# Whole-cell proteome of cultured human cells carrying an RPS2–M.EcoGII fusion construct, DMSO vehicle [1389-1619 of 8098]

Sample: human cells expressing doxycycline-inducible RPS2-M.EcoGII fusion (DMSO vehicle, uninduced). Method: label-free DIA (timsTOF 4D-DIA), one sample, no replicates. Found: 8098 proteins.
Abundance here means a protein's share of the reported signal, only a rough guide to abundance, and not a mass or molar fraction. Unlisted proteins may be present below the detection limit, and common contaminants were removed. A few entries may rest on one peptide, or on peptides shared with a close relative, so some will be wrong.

COPS7B COP9 signalosome complex subunit 7b [Q9H9Q2] | 130 ppm
STX7 Syntaxin-7 [O15400] | 130 ppm
DLST Dihydrolipoyllysine-residue succinyltransferase component of 2-oxoglutarate dehydrogenase complex, mitochondrial [P36957] | 130 ppm
PDAP1 28 kDa heat- and acid-stable phosphoprotein [Q13442] | 130 ppm
DPM1 Dolichol-phosphate mannosyltransferase subunit 1 [O60762] | 130 ppm
MRPS12 Small ribosomal subunit protein uS12m [O15235] | 130 ppm
ATP2B4/ATP2B3/ATP2B1/… Plasma membrane calcium-transporting ATPase 4 [P23634] | 130 ppm
RTCA RNA 3'-terminal phosphate cyclase [O00442] | 130 ppm
SYNGR2 Synaptogyrin-2 [O43760] | 130 ppm
RAE1 mRNA export factor RAE1 [P78406] | 130 ppm
MRPL17 Large ribosomal subunit protein bL17m [Q9NRX2] | 130 ppm
CRYZ Quinone oxidoreductase [Q08257] | 130 ppm
EIF2A Eukaryotic translation initiation factor 2A [Q9BY44] | 130 ppm
GNL3L Guanine nucleotide-binding protein-like 3-like protein [Q9NVN8] | 130 ppm
CHMP1B Charged multivesicular body protein 1b [Q7LBR1] | 130 ppm
TOE1 Target of EGR1 protein 1 [Q96GM8] | 130 ppm
CBX1 Chromobox protein homolog 1 [P83916] | 130 ppm
NEMF Ribosome quality control complex subunit NEMF [O60524] | 130 ppm
PPP1CB Serine/threonine-protein phosphatase PP1-beta catalytic subunit [P62140] | 130 ppm
TPM4 Tropomyosin alpha-4 chain [P67936] | 130 ppm
DNTTIP2 Deoxynucleotidyltransferase terminal-interacting protein 2 [Q5QJE6] | 130 ppm
QDPR Dihydropteridine reductase [P09417] | 130 ppm
AP3S1 AP-3 complex subunit sigma-1 [Q92572] | 130 ppm
CERS2 Ceramide synthase 2 [Q96G23] | 130 ppm
AKAP8L A-kinase anchor protein 8-like [Q9ULX6] | 130 ppm
ZC3H14 Zinc finger CCCH domain-containing protein 14 [Q6PJT7] | 130 ppm
ATP13A1 Endoplasmic reticulum transmembrane helix translocase [Q9HD20] | 130 ppm
PRPF4 U4/U6 small nuclear ribonucleoprotein Prp4 [O43172] | 130 ppm
GMNN Geminin [O75496] | 130 ppm
CSK Tyrosine-protein kinase CSK [P41240] | 130 ppm
CNP 2',3'-cyclic-nucleotide 3'-phosphodiesterase [P09543] | 130 ppm
FARSA Phenylalanine--tRNA ligase alpha subunit [Q9Y285] | 130 ppm
RRP12 RRP12-like protein [Q5JTH9] | 130 ppm
AP1S2 AP-1 complex subunit sigma-2 [P56377] | 130 ppm
PPP1R12A Protein phosphatase 1 regulatory subunit 12A [O14974] | 130 ppm
SYPL1 Synaptophysin-like protein 1 [Q16563] | 130 ppm
TFG Protein TFG [Q92734] | 130 ppm
TARBP1 tRNA (guanosine(18)-2'-O)-methyltransferase TARBP1 [Q13395] | 130 ppm
EXOSC3 Exosome complex component RRP40 [Q9NQT5] | 130 ppm
MCMBP Mini-chromosome maintenance complex-binding protein [Q9BTE3] | 130 ppm
GMPPB Mannose-1-phosphate guanylyltransferase catalytic subunit beta [Q9Y5P6] | 130 ppm
ATP6V1E1/ATP6V1E2 V-type proton ATPase subunit E 1 [P36543] | 130 ppm
SNX12 Sorting nexin-12 [Q9UMY4] | 130 ppm
BAZ1A Bromodomain adjacent to zinc finger domain protein 1A [Q9NRL2] | 130 ppm
CHRAC1 Chromatin accessibility complex protein 1 [Q9NRG0] | 130 ppm
CAB39L/CAB39 Calcium-binding protein 39-like [Q9H9S4] | 130 ppm
CPD Carboxypeptidase D [O75976] | 130 ppm
AP2A2 AP-2 complex subunit alpha-2 [O94973] | 130 ppm
CXorf38 Uncharacterized protein CXorf38 [Q8TB03] | 130 ppm
RAB18 Ras-related protein Rab-18 [Q9NP72] | 130 ppm
POP1 Ribonucleases P/MRP protein subunit POP1 [Q99575] | 130 ppm
KRR1 KRR1 small subunit processome component homolog [Q13601] | 130 ppm
SPAG9 C-Jun-amino-terminal kinase-interacting protein 4 [O60271] | 130 ppm
ATAD1 Outer mitochondrial transmembrane helix translocase [Q8NBU5] | 130 ppm
NUDT5 ADP-sugar pyrophosphatase [Q9UKK9] | 130 ppm
RBM3 RNA-binding protein 3 [P98179] | 130 ppm
EXOC4 Exocyst complex component 4 [Q96A65] | 130 ppm
DHX16 Pre-mRNA-splicing factor ATP-dependent RNA helicase DHX16 [O60231] | 130 ppm
TIMM44 Mitochondrial import inner membrane translocase subunit TIM44 [O43615] | 130 ppm
KIF4A/KIF4B Chromosome-associated kinesin KIF4A [O95239] | 130 ppm
CPSF7 Cleavage and polyadenylation specificity factor subunit 7 [Q8N684] | 130 ppm
BRD4 Bromodomain-containing protein 4 [O60885] | 130 ppm
MRRF Ribosome-recycling factor, mitochondrial [Q96E11] | 120 ppm
DCXR L-xylulose reductase [Q7Z4W1] | 120 ppm
CHCHD3 MICOS complex subunit MIC19 [Q9NX63] | 120 ppm
RIOX2 Ribosomal oxygenase 2 [Q8IUF8] | 120 ppm
GMDS GDP-mannose 4,6 dehydratase [O60547] | 120 ppm
TPP2 Tripeptidyl-peptidase 2 [P29144] | 120 ppm
IRF2BP2 Interferon regulatory factor 2-binding protein 2 [Q7Z5L9] | 120 ppm
LSM3 U6 snRNA-associated Sm-like protein LSm3 [P62310] | 120 ppm
FTO Alpha-ketoglutarate-dependent dioxygenase FTO [Q9C0B1] | 120 ppm
CPSF1 Cleavage and polyadenylation specificity factor subunit 1 [Q10570] | 120 ppm
GNAI2 Guanine nucleotide-binding protein G(i) subunit alpha-2 [P04899] | 120 ppm
CTBP1 C-terminal-binding protein 1 [Q13363] | 120 ppm
NAA50 N-alpha-acetyltransferase 50 [Q9GZZ1] | 120 ppm
NVL Nuclear valosin-containing protein-like [O15381] | 120 ppm
CHMP2B Charged multivesicular body protein 2b [Q9UQN3] | 120 ppm
DLGAP5 Disks large-associated protein 5 [Q15398] | 120 ppm
SH3GLB1 Endophilin-B1 [Q9Y371] | 120 ppm
SDHB Succinate dehydrogenase [ubiquinone] iron-sulfur subunit, mitochondrial [P21912] | 120 ppm
ADK Adenosine kinase [P55263] | 120 ppm
AP1M1 AP-1 complex subunit mu-1 [Q9BXS5] | 120 ppm
LSM12 Protein LSM12 [Q3MHD2] | 120 ppm
PDCD5 Programmed cell death protein 5 [O14737] | 120 ppm
PSMD9 26S proteasome non-ATPase regulatory subunit 9 [O00233] | 120 ppm
PRPF31 U4/U6 small nuclear ribonucleoprotein Prp31 [Q8WWY3] | 120 ppm
MAP2K1/MAP2K2 Dual specificity mitogen-activated protein kinase kinase 1 [Q02750] | 120 ppm
FMR1 Fragile X messenger ribonucleoprotein 1 [Q06787] | 120 ppm
SAMHD1 Deoxynucleoside triphosphate triphosphohydrolase SAMHD1 [Q9Y3Z3] | 120 ppm
STAG2/STAG1 Cohesin subunit SA-2 [Q8N3U4] | 120 ppm
BCL7B/BCL7C/BCL7A B-cell CLL/lymphoma 7 protein family member B [Q9BQE9] | 120 ppm
TNPO3 Transportin-3 [Q9Y5L0] | 120 ppm
PDLIM7 PDZ and LIM domain protein 7 [Q9NR12] | 120 ppm
HELLS Lymphoid-specific helicase [Q9NRZ9] | 120 ppm
GGCT Gamma-glutamylcyclotransferase [O75223] | 120 ppm
GNB1 Guanine nucleotide-binding protein G(I)/G(S)/G(T) subunit beta-1 [P62873] | 120 ppm
MRI1 Methylthioribose-1-phosphate isomerase [Q9BV20] | 120 ppm
RPL7L1 Ribosomal protein uL30-like [Q6DKI1] | 120 ppm
PACSIN2 Protein kinase C and casein kinase substrate in neurons protein 2 [Q9UNF0] | 120 ppm
CCDC22 Coiled-coil domain-containing protein 22 [O60826] | 120 ppm
HBS1L HBS1-like protein [Q9Y450] | 120 ppm
DIAPH1 Protein diaphanous homolog 1 [O60610] | 120 ppm
AP2M1 AP-2 complex subunit mu [Q96CW1] | 120 ppm
RSU1 Ras suppressor protein 1 [Q15404] | 120 ppm
PSMG1 Proteasome assembly chaperone 1 [O95456] | 120 ppm
HSD17B12 Very-long-chain 3-oxoacyl-CoA reductase [Q53GQ0] | 120 ppm
SF3B6 Splicing factor 3B subunit 6 [Q9Y3B4] | 120 ppm
GMPR2 GMP reductase 2 [Q9P2T1] | 120 ppm
PRKCD Protein kinase C delta type [Q05655] | 120 ppm
SCFD1 Sec1 family domain-containing protein 1 [Q8WVM8] | 120 ppm
THOC2 THO complex subunit 2 [Q8NI27] | 120 ppm
ARHGAP1 Rho GTPase-activating protein 1 [Q07960] | 120 ppm
YES1 Tyrosine-protein kinase Yes [P07947] | 120 ppm
SMAP1 Stromal membrane-associated protein 1 [Q8IYB5] | 120 ppm
IWS1 Protein IWS1 homolog [Q96ST2] | 120 ppm
CD63 CD63 antigen [P08962] | 120 ppm
LAGE3 EKC/KEOPS complex subunit LAGE3 [Q14657] | 120 ppm
ILKAP Integrin-linked kinase-associated serine/threonine phosphatase 2C [Q9H0C8] | 120 ppm
RCOR1 REST corepressor 1 [Q9UKL0] | 120 ppm
PC Pyruvate carboxylase, mitochondrial [P11498] | 120 ppm
TXNL1 Thioredoxin-like protein 1 [O43396] | 120 ppm
VAPB Vesicle-associated membrane protein-associated protein B/C [O95292] | 120 ppm
PPIL1 Peptidyl-prolyl cis-trans isomerase-like 1 [Q9Y3C6] | 120 ppm
CSNK1A1/CSNK1A1L Casein kinase I isoform alpha [P48729] | 120 ppm
MRPS18A Large ribosomal subunit protein mL66 [Q9NVS2] | 120 ppm
NDUFA10 NADH dehydrogenase [ubiquinone] 1 alpha subcomplex subunit 10, mitochondrial [O95299] | 120 ppm
YARS2 Tyrosine--tRNA ligase, mitochondrial [Q9Y2Z4] | 120 ppm
DDX52 Probable ATP-dependent RNA helicase DDX52 [Q9Y2R4] | 120 ppm
TSG101 Tumor susceptibility gene 101 protein [Q99816] | 120 ppm
HSDL2 Hydroxysteroid dehydrogenase-like protein 2 [Q6YN16] | 120 ppm
NUP210 Nuclear pore membrane glycoprotein 210 [Q8TEM1] | 120 ppm
AURKB Aurora kinase B [Q96GD4] | 120 ppm
ME1 NADP-dependent malic enzyme [P48163] | 120 ppm
PUM3 Pumilio homolog 3 [Q15397] | 120 ppm
EIF5 Eukaryotic translation initiation factor 5 [P55010] | 120 ppm
DPYSL2 Dihydropyrimidinase-related protein 2 [Q16555] | 120 ppm
EXOC7 Exocyst complex component 7 [Q9UPT5] | 120 ppm
NCLN BOS complex subunit NCLN [Q969V3] | 120 ppm
PCYOX1 Prenylcysteine oxidase 1 [Q9UHG3] | 120 ppm
MBD3 Methyl-CpG-binding domain protein 3 [O95983] | 120 ppm
CNOT1 CCR4-NOT transcription complex subunit 1 [A5YKK6] | 120 ppm
ARF4 ADP-ribosylation factor 4 [P18085] | 120 ppm
PABPN1L/PABPN1 Embryonic polyadenylate-binding protein 2 [A6NDY0] | 120 ppm
CZIB CXXC motif containing zinc binding protein [Q9NWV4] | 120 ppm
ME2 NAD-dependent malic enzyme, mitochondrial [P23368] | 120 ppm
ZC3H15 Zinc finger CCCH domain-containing protein 15 [Q8WU90] | 120 ppm
NOP16 Nucleolar protein 16 [Q9Y3C1] | 120 ppm
FAM120A Constitutive coactivator of PPAR-gamma-like protein 1 [Q9NZB2] | 120 ppm
MANF Mesencephalic astrocyte-derived neurotrophic factor [P55145] | 120 ppm
ABCB7 Iron-sulfur clusters transporter ABCB7, mitochondrial [O75027] | 120 ppm
PPP2R5D Serine/threonine-protein phosphatase 2A 56 kDa regulatory subunit delta isoform [Q14738] | 120 ppm
SIGMAR1 Sigma non-opioid intracellular receptor 1 [Q99720] | 120 ppm
SMS Spermine synthase [P52788] | 120 ppm
LIG1 DNA ligase 1 [P18858] | 120 ppm
RIC8A/RIC8B Chaperone Ric-8A [Q9NPQ8] | 120 ppm
PLPBP Pyridoxal phosphate homeostasis protein [O94903] | 120 ppm
EXOSC10 Exosome complex component 10 [Q01780] | 120 ppm
ARMT1 Damage-control phosphatase ARMT1 [Q9H993] | 120 ppm
ZNF512 Zinc finger protein 512 [Q96ME7] | 120 ppm
CRTAP Cartilage-associated protein [O75718] | 120 ppm
NOC3L Nucleolar complex protein 3 homolog [Q8WTT2] | 120 ppm
SUPT6H Transcription elongation factor SPT6 [Q7KZ85] | 120 ppm
MRPL38 Large ribosomal subunit protein mL38 [Q96DV4] | 120 ppm
TOMM70 Mitochondrial import receptor subunit TOM70 [O94826] | 120 ppm
AHNAK Neuroblast differentiation-associated protein AHNAK [Q09666] | 120 ppm
NOMO2/NOMO3/NOMO1 BOS complex subunit NOMO2 [Q5JPE7] | 120 ppm
OXCT1/OXCT2 Succinyl-CoA:3-ketoacid coenzyme A transferase 1, mitochondrial [P55809] | 120 ppm
NOL10 Nucleolar protein 10 [Q9BSC4] | 120 ppm
TBCE Tubulin-specific chaperone E [Q15813] | 120 ppm
EIF3M Eukaryotic translation initiation factor 3 subunit M [Q7L2H7] | 120 ppm
NMT1/NMT2 Glycylpeptide N-tetradecanoyltransferase 1 [P30419] | 120 ppm
USP4 Ubiquitin carboxyl-terminal hydrolase 4 [Q13107] | 120 ppm
UNG Uracil-DNA glycosylase [P13051] | 120 ppm
CIAPIN1 Anamorsin [Q6FI81] | 120 ppm
XPO7 Exportin-7 [Q9UIA9] | 110 ppm
SURF6 Surfeit locus protein 6 [O75683] | 110 ppm
UBFD1 Ubiquitin domain-containing protein UBFD1 [O14562] | 110 ppm
SMARCA2/SMARCA4 SWI/SNF-related matrix-associated actin-dependent regulator of chromatin subfamily A member 2 [P51531] | 110 ppm
TOP2A DNA topoisomerase 2-alpha [P11388] | 110 ppm
SMAD9/SMAD1 Mothers against decapentaplegic homolog 9 [O15198] | 110 ppm
ABHD10 Palmitoyl-protein thioesterase ABHD10, mitochondrial [Q9NUJ1] | 110 ppm
RBM17 Splicing factor 45 [Q96I25] | 110 ppm
TM9SF3 Transmembrane 9 superfamily member 3 [Q9HD45] | 110 ppm
GLYR1 Cytokine-like nuclear factor N-PAC [Q49A26] | 110 ppm
SUPT5H Transcription elongation factor SPT5 [O00267] | 110 ppm
POLR1B DNA-directed RNA polymerase I subunit RPA2 [Q9H9Y6] | 110 ppm
PLBD2 Putative phospholipase B-like 2 [Q8NHP8] | 110 ppm
RFC2 Replication factor C subunit 2 [P35250] | 110 ppm
ADISSP Adipose-secreted signaling protein [Q9GZN8] | 110 ppm
XPOT Exportin-T [O43592] | 110 ppm
NOP53 Ribosome biogenesis protein NOP53 [Q9NZM5] | 110 ppm
TK1 Thymidine kinase, cytosolic [P04183] | 110 ppm
MRE11 Double-strand break repair protein MRE11 [P49959] | 110 ppm
SUPT4H1 Transcription elongation factor SPT4 [P63272] | 110 ppm
QKI KH domain-containing RNA-binding protein QKI [Q96PU8] | 110 ppm
RAB14 Ras-related protein Rab-14 [P61106] | 110 ppm
DHX57 Putative ATP-dependent RNA helicase DHX57 [Q6P158] | 110 ppm
MRPS28 Small ribosomal subunit protein bS1m [Q9Y2Q9] | 110 ppm
CDC40 Pre-mRNA-processing factor 17 [O60508] | 110 ppm
DPYSL5 Dihydropyrimidinase-related protein 5 [Q9BPU6] | 110 ppm
RABL3 Rab-like protein 3 [Q5HYI8] | 110 ppm
ATP6V0D1 V-type proton ATPase subunit d 1 [P61421] | 110 ppm
SDF2L1 Stromal cell-derived factor 2-like protein 1 [Q9HCN8] | 110 ppm
SGTA Small glutamine-rich tetratricopeptide repeat-containing protein alpha [O43765] | 110 ppm
SSR3 Translocon-associated protein subunit gamma [Q9UNL2] | 110 ppm
TUBGCP2 Gamma-tubulin complex component 2 [Q9BSJ2] | 110 ppm
TP53 Cellular tumor antigen p53 [P04637] | 110 ppm
UBE2K Ubiquitin-conjugating enzyme E2 K [P61086] | 110 ppm
YTHDC2 3'-5' RNA helicase YTHDC2 [Q9H6S0] | 110 ppm
LARS2 Leucine--tRNA ligase, mitochondrial [Q15031] | 110 ppm
CSNK2A2 Casein kinase II subunit alpha' [P19784] | 110 ppm
CDK12 Cyclin-dependent kinase 12 [Q9NYV4] | 110 ppm
NCBP3 Nuclear cap-binding protein subunit 3 [Q53F19] | 110 ppm
FAM98B Protein FAM98B [Q52LJ0] | 110 ppm
CPVL Probable serine carboxypeptidase CPVL [Q9H3G5] | 110 ppm
LARP4B La-related protein 4B [Q92615] | 110 ppm
NUP133 Nuclear pore complex protein Nup133 [Q8WUM0] | 110 ppm
POLR2B DNA-directed RNA polymerase II subunit RPB2 [P30876] | 110 ppm
CYB5R1 NADH-cytochrome b5 reductase 1 [Q9UHQ9] | 110 ppm
SMNDC1 Survival of motor neuron-related-splicing factor 30 [O75940] | 110 ppm
FXR2 RNA-binding protein FXR2 [P51116] | 110 ppm
ASCC2 Activating signal cointegrator 1 complex subunit 2 [Q9H1I8] | 110 ppm
POLR2E DNA-directed RNA polymerases I, II, and III subunit RPABC1 [P19388] | 110 ppm
GSTM4/GSTM1/GSTM2 Glutathione S-transferase Mu 4 [Q03013] | 110 ppm
SHMT1 Serine hydroxymethyltransferase, cytosolic [P34896] | 110 ppm
GNA13 Guanine nucleotide-binding protein subunit alpha-13 [Q14344] | 110 ppm
CASK Peripheral plasma membrane protein CASK [O14936] | 110 ppm
APPL1 DCC-interacting protein 13-alpha [Q9UKG1] | 110 ppm
MCCC2 Methylcrotonoyl-CoA carboxylase beta chain, mitochondrial [Q9HCC0] | 110 ppm
CTBP2/CTBP1 C-terminal-binding protein 2 [P56545] | 110 ppm
DPH5 Diphthine methyl ester synthase [Q9H2P9] | 110 ppm